== UDP-glucose 4-epimerase (GALE) in Sus scrofa ==

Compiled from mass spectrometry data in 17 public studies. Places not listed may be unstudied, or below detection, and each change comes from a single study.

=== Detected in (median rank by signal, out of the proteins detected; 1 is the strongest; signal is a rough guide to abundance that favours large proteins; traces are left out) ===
- stomach fundus [no. 170 of 2400 (1 study)]
- articular cartilage [no. 88 of 520 (1 study)]
- stomach pylorus [no. 310 of 3000 (1 study)]
- jejunum [no. 260 of 1300 (1 study)]
- jejunum (Sus scrofa domesticus with Porcine epidemic diarrhea virus) [no. 260 of 1300 (1 study)]
- duodenum [no. 490 of 3500 (1 study)]
- IPEC-J2 cells [no. 390 of 2000 (1 study)]
- ileum [no. 580 of 3300 (1 study)]
- jejunum [no. 630 of 3500 (1 study)]
- IPEC-J2 cells (Sus scrofa with Salmonella enterica) [no. 490 of 2100 (1 study)]
- distal colon [no. 630 of 3200 (1 study)]
- cecum [no. 670 of 3500 (1 study)]
- pancreatic ductal organoids [no. 1000 of 8300 (1 study)]
- liver [no. 720 of 3700 (2 studies, 450 to 990)]
- vocal fold [no. 680 of 1600 (1 study)]
- pancreas [no. 1400 of 6500 (2 studies, 1300 to 1400)]
- proximal colon [no. 1200 of 3500 (1 study)]
- breast [no. 1000 of 2200 (1 study)]
- kidney [no. 1300 of 3300 (1 study)]
- pituitary gland [no. 1900 of 6400 (1 study)]
- endometrium [no. 1800 of 5100 (1 study)]
- granulosa cells [no. 1800 of 4300 (1 study)]
- anterior pituitary cells [no. 3100 of 6400 (1 study)]
- cerebral cortex [no. 2700 of 4600 (1 study)]
- caudate nucleus [no. 2900 of 5100 (1 study)]